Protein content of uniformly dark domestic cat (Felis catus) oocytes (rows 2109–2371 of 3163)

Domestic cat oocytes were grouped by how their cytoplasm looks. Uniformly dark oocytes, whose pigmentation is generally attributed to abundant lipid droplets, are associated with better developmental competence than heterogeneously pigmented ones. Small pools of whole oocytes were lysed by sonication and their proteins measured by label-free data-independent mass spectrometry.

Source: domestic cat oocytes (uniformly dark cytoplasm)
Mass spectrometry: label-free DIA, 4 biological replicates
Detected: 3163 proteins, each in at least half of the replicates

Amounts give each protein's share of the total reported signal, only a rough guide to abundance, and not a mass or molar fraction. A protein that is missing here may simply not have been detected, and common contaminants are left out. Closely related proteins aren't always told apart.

rank,gene,name,abundance (ppm),detected in
2109,CD36,Platelet glycoprotein 4,12,4/4
2110,PPM1A,Protein phosphatase 1A,12,4/4
2111,MPV17L2,MPV17 mitochondrial inner membrane protein like 2,12,4/4
2112,SLC30A3,Probable proton-coupled zinc antiporter SLC30A3,12,4/4
2113,MSI2,RNA-binding protein Musashi homolog 2,12,3/4
2114,TMEM231,Transmembrane protein 231,12,4/4
2115,SRP68,Signal recognition particle subunit SRP68,12,4/4
2116,SRSF11,Serine and arginine rich splicing factor 11,12,3/4
2117,MIA3,Transport and Golgi organization protein 1 homolog,12,4/4
2118,SNF8,Vacuolar-sorting protein SNF8,12,4/4
2119,SERPING1,Serpin family G member 1,12,3/4
2120,GLCE,heparosan-N-sulfate-glucuronate 5-epimerase,12,4/4
2121,AIP,peptidylprolyl isomerase,12,4/4
2122,RAVER1,Ribonucleoprotein PTB-binding 1,12,4/4
2123,SF3A3,Splicing factor 3a subunit 3,12,4/4
2124,AHCYL1,Adenosylhomocysteinase like 1,12,4/4
2125,HGH1,Protein HGH1 homolog,12,4/4
2126,IST1,IST1 homolog,12,4/4
2127,YKT6,Synaptobrevin homolog YKT6,12,4/4
2128,POGLUT3,Protein O-glucosyltransferase 3,12,4/4
2129,SPINDOC,Spindlin interactor and repressor of chromatin binding,12,4/4
2130,GPX3,Glutathione peroxidase,12,4/4
2131,D2HGDH,"D-2-hydroxyglutarate dehydrogenase, mitochondrial",12,4/4
2132,OSBPL1A,Oxysterol-binding protein,12,4/4
2133,EPN1,Epsin 1,12,4/4
2134,RAB22A,"RAB22A, member RAS oncogene family",12,4/4
2135,PYCR2,Pyrroline-5-carboxylate reductase,12,4/4
2136,NAA10,N-terminal amino-acid N(alpha)-acetyltransferase NatA,12,4/4
2137,CRIP2,Cysteine-rich protein 2,11,4/4
2138,SNX4,Sorting nexin 4,11,4/4
2139,CSDE1,Cold shock domain-containing protein E1,11,4/4
2140,HMGB2,High mobility group protein B2,11,2/4
2141,PSAT1,Phosphoserine aminotransferase,11,2/4
2142,XPO7,Exportin 7,11,4/4
2143,METTL26,Methyltransferase-like 26,11,4/4
2144,NME7,Nucleoside diphosphate kinase homolog 7,11,4/4
2145,CLPX,"ATP-dependent clpX-like chaperone, mitochondrial",11,4/4
2146,CHMP5,Charged multivesicular body protein 5,11,4/4
2147,EMC4,ER membrane protein complex subunit 4,11,4/4
2148,DRAP1,Dr1-associated corepressor,11,2/4
2149,PPM1H,"Protein phosphatase, Mg2+/Mn2+ dependent 1H",11,4/4
2150,LYPLA2,palmitoyl-protein hydrolase,11,3/4
2151,MTMR12,Myotubularin-related protein 12,11,4/4
2152,CASP6,Caspase-6,11,3/4
2153,EIF3L,Eukaryotic translation initiation factor 3 subunit L,11,4/4
2154,SKIC8,Superkiller complex protein 8,11,3/4
2155,NT5DC1,5'-nucleotidase domain-containing protein 1,11,2/4
2156,GNPAT,Dihydroxyacetone phosphate acyltransferase,11,3/4
2157,AP3M1,AP-3 complex subunit mu-1,11,4/4
2158,ENPP6,glycerophosphocholine cholinephosphodiesterase,11,4/4
2159,CBL,E3 ubiquitin-protein ligase CBL,11,4/4
2160,CAMK2D,calcium/calmodulin-dependent protein kinase,11,4/4
2161,NAE1,NEDD8-activating enzyme E1 regulatory subunit,11,4/4
2162,CTSS,Cathepsin S,11,3/4
2163,POLG2,"DNA polymerase gamma 2, accessory subunit",11,4/4
2164,PLD1,Phospholipase,11,4/4
2165,PURB,Purine rich element binding protein B,11,3/4
2166,AKR1E2,"1,5-anhydro-D-fructose reductase",11,4/4
2167,SF3B6,Splicing factor 3B subunit 6,11,4/4
2168,UBE2A,E2 ubiquitin-conjugating enzyme,11,4/4
2169,WASHC3,WASH complex subunit 3,11,4/4
2170,DHDH,"Trans-1,2-dihydrobenzene-1,2-diol dehydrogenase",11,4/4
2171,SH3BGRL2,SH3 domain binding glutamate rich protein like 2,11,3/4
2172,EIF2S3,Eukaryotic translation initiation factor 2 subunit 3,11,4/4
2173,CE1H17orf49,BPTF-associated chromatin complex component 1,11,3/4
2174,NUDT2,Bis(5'-nucleosyl)-tetraphosphatase [asymmetrical],11,4/4
2175,PARP12,Protein mono-ADP-ribosyltransferase PARP12,11,3/4
2176,GPNMB,Transmembrane glycoprotein NMB,11,2/4
2177,DKC1,H/ACA ribonucleoprotein complex subunit DKC1,11,4/4
2178,OVCA2,Esterase OVCA2,11,4/4
2179,ACTR3B,Actin related protein 3B,11,4/4
2180,LMO7,LIM domain 7,11,3/4
2181,EIF2S2,Eukaryotic translation initiation factor 2 subunit 2,11,3/4
2182,TRAPPC1,Trafficking protein particle complex subunit,11,4/4
2183,AGFG1,Arf-GAP domain and FG repeat-containing protein 1,11,4/4
2184,EHD4,EH domain containing 4,11,4/4
2185,PCYOX1L,Prenylcysteine oxidase 1 like,11,4/4
2186,RAB11FIP5,Rab11 family-interacting protein 5,11,4/4
2187,CBS,Cystathionine beta-synthase,11,4/4
2188,SUN2,Sad1 and UNC84 domain containing 2,11,4/4
2189,GAK,Cyclin-G-associated kinase,11,4/4
2190,CUL4B,Cullin-4B,11,4/4
2191,TPPP3,Tubulin polymerization-promoting protein family member 3,11,2/4
2192,THUMPD1,THUMP domain-containing protein 1,11,4/4
2193,CMAH,Cytidine monophosphate-N-acetylneuraminic acid hydroxylase,11,4/4
2194,PRKAR2A,cAMP-dependent protein kinase type II-alpha regulatory subunit,11,4/4
2195,GALM,Aldose 1-epimerase,11,4/4
2196,PICALM,Phosphatidylinositol-binding clathrin assembly protein,10,4/4
2197,WDR81,WD repeat-containing protein 81,10,4/4
2198,HARS2,histidine--tRNA ligase,10,4/4
2199,API5,Apoptosis inhibitor 5,10,3/4
2200,MRPL12,Large ribosomal subunit protein bL12m,10,4/4
2201,NUP58,Nucleoporin 58,10,3/4
2202,ABCF2,ATP-binding cassette sub-family F member 2,10,4/4
2203,NECAP1,Adaptin ear-binding coat-associated protein 1,10,4/4
2204,EXOSC7,Exosome component 7,10,3/4
2205,OTUD5,OTU domain-containing protein 5,10,3/4
2206,ARHGAP17,Rho GTPase-activating protein 17,10,4/4
2207,CRK,Adapter molecule crk,10,4/4
2208,AUP1,Lipid droplet-regulating VLDL assembly factor AUP1,10,4/4
2209,PEF1,Peflin,10,4/4
2210,PIN4,Peptidyl-prolyl cis-trans isomerase,10,3/4
2211,COMMD5,COMM domain-containing protein 5,10,4/4
2212,STT3B,Dolichyl-diphosphooligosaccharide--protein glycosyltransferase subunit STT3B,10,4/4
2213,GOSR1,Golgi SNAP receptor complex member 1,10,4/4
2214,NOP58,Nucleolar protein 58,10,4/4
2215,BZW2,eIF5-mimic protein 1,10,3/4
2216,AAMP,Angio-associated migratory cell protein,10,4/4
2217,CIAO1,Probable cytosolic iron-sulfur protein assembly protein CIAO1,10,4/4
2218,NOP56,Nucleolar protein 56,10,3/4
2219,CHD4,Chromodomain-helicase-DNA-binding protein 4,10,4/4
2220,CCNK,Cyclin-K,10,4/4
2221,SMARCC2,"SWI/SNF related, matrix associated, actin dependent regulator of chromatin subfamily c member 2",10,2/4
2222,MARCKS,Myristoylated alanine-rich C-kinase substrate,10,3/4
2223,ABCF1,ATP-binding cassette sub-family F member 1,10,4/4
2224,TXNDC9,Thioredoxin domain-containing protein 9,10,4/4
2225,RALY,RALY heteroous nuclear ribonucleoprotein,10,3/4
2226,EIF1B,Eukaryotic translation initiation factor 1B,10,3/4
2227,PPIL1,Peptidyl-prolyl cis-trans isomerase,10,2/4
2228,UBL4A,Ubiquitin-like protein 4A,10,4/4
2229,RPUSD3,RNA pseudouridine synthase D3,10,4/4
2230,RTCA,RNA 3'-terminal phosphate cyclase,10,3/4
2231,ATP13A1,Endoplasmic reticulum transmembrane helix translocase,10,4/4
2232,LIMA1,LIM domain and actin binding 1,10,4/4
2233,TRIM71,E3 ubiquitin-protein ligase TRIM71,9.9,4/4
2234,CYFIP1,Cytoplasmic FMR1-interacting protein,9.9,4/4
2235,VPS51,Vacuolar protein sorting-associated protein 51 homolog,9.9,4/4
2236,POLDIP2,Polymerase delta-interacting protein 2,9.9,4/4
2237,GORASP2,Golgi reassembly stacking protein 2,9.9,4/4
2238,AP1S1,AP complex subunit sigma,9.9,4/4
2239,TCP11,T-complex 11,9.9,4/4
2240,KRT19,"Keratin, type I cytoskeletal 19",9.9,3/4
2241,DDX21,Nucleolar RNA helicase 2,9.8,3/4
2242,TDRD7,Tudor domain-containing protein 7,9.8,4/4
2243,MYBBP1A,MYB binding protein 1a,9.7,4/4
2244,GNE,Bifunctional UDP-N-acetylglucosamine 2-epimerase/N-acetylmannosamine kinase,9.7,4/4
2245,PRKAB2,5'-AMP-activated protein kinase subunit beta-1,9.7,4/4
2246,STK31,Serine/threonine kinase 31,9.7,4/4
2247,GRHL3,Grainyhead like transcription factor 3,9.7,2/4
2248,A0A337S293,Uncharacterized protein,9.7,4/4
2249,PAK2,non-specific serine/threonine protein kinase,9.7,4/4
2250,LYAR,Cell growth-regulating nucleolar protein,9.7,2/4
2251,GATD1,Glutamine amidotransferase-like class 1 domain-containing protein 1,9.6,3/4
2252,PIGS,Phosphatidylinositol glycan anchor biosynthesis class S,9.6,4/4
2253,LRRC32,Transforming growth factor beta activator LRRC32,9.6,3/4
2254,GLYATL3,Glycine N-acyltransferase-like protein,9.6,4/4
2255,A0A337S5I3,Uncharacterized protein,9.6,3/4
2256,SRP54,Signal recognition particle 54 kDa protein,9.6,3/4
2257,SYAP1,Synapse-associated protein 1,9.5,4/4
2258,HEXA,Beta-hexosaminidase,9.5,4/4
2259,MMP1,interstitial collagenase,9.5,4/4
2260,TM9SF1,Transmembrane 9 superfamily member,9.5,4/4
2261,GEMIN5,Gem-associated protein 5,9.5,4/4
2262,GHITM,Growth hormone inducible transmembrane protein,9.4,2/4
2263,MGME1,Mitochondrial genome maintenance exonuclease 1,9.4,4/4
2264,NUB1,NEDD8 ultimate buster 1,9.4,2/4
2265,MYG1,MYG1 exonuclease,9.4,4/4
2266,TIPRL,TIP41-like protein,9.4,4/4
2267,MAOA,Amine oxidase,9.3,4/4
2268,HSD17B1,Estradiol 17-beta-dehydrogenase,9.3,2/4
2269,LOC101097564,Malignant T-cell-amplified sequence,9.3,3/4
2270,PIH1D1,PIH1 domain-containing protein 1,9.2,4/4
2271,LNPEP,Leucyl-cystinyl aminopeptidase,9.1,4/4
2272,BIN1,Myc box-dependent-interacting protein 1,9.1,2/4
2273,MYO3A,Myosin-IIIa,9.1,4/4
2274,PRPF40A,Pre-mRNA-processing factor 40 homolog A,9.1,4/4
2275,PTGS1,"Ribosome-recycling factor, mitochondrial",9,4/4
2276,CTTN,Src substrate cortactin,9,4/4
2277,TANC1,"Tetratricopeptide repeat, ankyrin repeat and coiled-coil containing 1",9,4/4
2278,ATL2,Atlastin GTPase 2,9,4/4
2279,SYT2,Synaptotagmin,9,4/4
2280,ABI1,Abl interactor 1,9,4/4
2281,MARCKSL1,MARCKS-related protein,8.9,4/4
2282,TRIM24,RING-type E3 ubiquitin transferase,8.9,3/4
2283,DLG1,Disks large homolog 1,8.9,3/4
2284,PXDN,Lactoperoxidase,8.9,3/4
2285,OGT,UDP-N-acetylglucosamine--peptide N-acetylglucosaminyltransferase 110 kDa subunit,8.9,4/4
2286,ESPL1,separase,8.9,3/4
2287,KPNA2,Karyopherin subunit alpha 2,8.8,3/4
2288,TIA1,TIA1 cytotoxic granule associated RNA binding protein,8.8,2/4
2289,NUP153,Nuclear pore complex protein Nup153,8.7,4/4
2290,GALNT2,Polypeptide N-acetylgalactosaminyltransferase,8.7,4/4
2291,PPP2R2A,Serine/threonine-protein phosphatase 2A 55 kDa regulatory subunit B,8.7,4/4
2292,MAPK9,Stress-activated protein kinase JNK,8.7,4/4
2293,SMC2,Structural maintenance of chromosomes protein 2,8.6,4/4
2294,FARSA,Phenylalanine--tRNA ligase alpha subunit,8.6,4/4
2295,KIAA0319L,KIAA0319 like,8.6,4/4
2296,EPS15L1,Epidermal growth factor receptor substrate 15-like 1,8.6,4/4
2297,CAPN5,Calpain-5,8.6,3/4
2298,UFD1,Ubiquitin recognition factor in ER-associated degradation protein 1,8.6,4/4
2299,ALG5,Dolichyl-phosphate beta-glucosyltransferase,8.6,4/4
2300,BLVRB,Biliverdin reductase B,8.6,3/4
2301,OSBPL10,Oxysterol-binding protein,8.5,4/4
2302,IDE,Insulin-degrading enzyme,8.5,4/4
2303,TAF15,TATA-box binding protein associated factor 15,8.5,2/4
2304,ABRAXAS2,"Abraxas 2, BRISC complex subunit",8.5,4/4
2305,SLC4A2,Anion exchange protein,8.4,4/4
2306,DDX23,Probable ATP-dependent RNA helicase DDX23,8.4,4/4
2307,NUDT3,diphosphoinositol-polyphosphate diphosphatase,8.4,3/4
2308,AUH,AU RNA binding methylglutaconyl-CoA hydratase,8.4,4/4
2309,DOP1A,DOP1 leucine zipper like protein A,8.3,4/4
2310,TBC1D24,TBC1 domain family member 24,8.3,4/4
2311,ARHGAP18,Rho GTPase-activating protein 18,8.3,4/4
2312,AFM,Afamin,8.3,3/4
2313,SUMF1,Formylglycine-generating enzyme,8.3,4/4
2314,KIF23,Kinesin-like protein,8.3,4/4
2315,GPD1L,Glycerol-3-phosphate dehydrogenase,8.3,4/4
2316,SARS2,"Serine--tRNA ligase, mitochondrial",8.3,4/4
2317,IL4I1,L-amino-acid oxidase,8.3,4/4
2318,TPD52,Tumor protein D52,8.2,3/4
2319,MAVS,Mitochondrial antiviral-signaling protein,8.2,4/4
2320,LAMB1,Laminin subunit beta-1,8.2,4/4
2321,COQ8A,"Atypical kinase COQ8A, mitochondrial",8.2,4/4
2322,MYO7A,Unconventional myosin-VIIa,8.2,4/4
2323,TLN2,Talin 2,8.2,4/4
2324,PFAS,Phosphoribosylformylglycinamidine synthase,8.2,2/4
2325,UBAP2L,Ubiquitin associated protein 2 like,8.1,4/4
2326,VASP,Vasodilator-stimulated phosphoprotein,8.1,4/4
2327,SDR39U1,Short chain dehydrogenase/reductase family 39U member 1,8.1,3/4
2328,TMEM30A,Cell cycle control protein,8.1,4/4
2329,SHMT1,Serine hydroxymethyltransferase,8.1,4/4
2330,PTTG1,Securin,8.1,2/4
2331,TARS2,"Threonine--tRNA ligase, mitochondrial",8.1,4/4
2332,MROH1,Maestro heat like repeat family member 1,8.1,4/4
2333,SNRNP40,U5 small nuclear ribonucleoprotein 40 kDa protein,8,3/4
2334,TROAP,Trophinin associated protein,8,3/4
2335,BCKDK,Protein-serine/threonine kinase,8,4/4
2336,HERC4,HECT-type E3 ubiquitin transferase,8,3/4
2337,IGSF8,Immunoglobulin superfamily member 8,8,4/4
2338,ABCC1,Multidrug resistance-associated protein 1,7.9,4/4
2339,RBM14,RNA-binding protein 14,7.9,4/4
2340,PBK,PDZ binding kinase,7.9,2/4
2341,CHORDC1,Cysteine and histidine-rich domain-containing protein 1,7.9,4/4
2342,EEF1A2,Elongation factor 1-alpha,7.9,2/4
2343,LACTB,"Serine beta-lactamase-like protein LACTB, mitochondrial",7.9,4/4
2344,ADK,Adenosine kinase,7.9,2/4
2345,ABHD5,1-acylglycerol-3-phosphate O-acyltransferase ABHD5,7.9,4/4
2346,RPE,Ribulose-phosphate 3-epimerase,7.8,4/4
2347,A0A337STE8,KASH domain-containing protein,7.8,4/4
2348,SLC1A5,Amino acid transporter,7.8,4/4
2349,MRPL1,Large ribosomal subunit protein uL1m,7.8,4/4
2350,COMMD9,COMM domain containing 9,7.8,4/4
2351,CASP3,Caspase-3,7.8,4/4
2352,BLVRA,Biliverdin reductase A,7.7,4/4
2353,EPCAM,Epithelial cell adhesion molecule,7.7,3/4
2354,LUM,Lumican,7.7,2/4
2355,MICU1,"Calcium uptake protein 1, mitochondrial",7.7,4/4
2356,PON1,Paraoxonase,7.7,3/4
2357,GFPT1,Glutamine--fructose-6-phosphate aminotransferase [isomerizing] 1,7.7,4/4
2358,DENND4C,DENN domain containing 4C,7.7,4/4
2359,GIT1,,7.7,4/4
2360,PMM2,Phosphomannomutase,7.7,4/4
2361,ARFGAP3,ADP-ribosylation factor GTPase-activating protein 3,7.7,3/4
2362,PI4K2A,Phosphatidylinositol 4-kinase type 2,7.6,4/4
2363,CHERP,Calcium homeostasis endoplasmic reticulum protein,7.6,4/4
2364,MSH6,DNA mismatch repair protein,7.6,4/4
2365,MUL1,Mitochondrial ubiquitin ligase activator of NFKB 1,7.6,4/4
2366,DPYS,Dihydropyrimidinase,7.6,2/4
2367,STX8,Syntaxin-8,7.6,4/4
2368,FNTA,Protein farnesyltransferase/geranylgeranyltransferase type-1 subunit alpha,7.5,4/4
2369,SOD3,Superoxide dismutase,7.5,3/4
2370,TWF2,Twinfilin actin binding protein 2,7.5,4/4
2371,FERMT3,FERM domain containing kindlin 3,7.5,2/4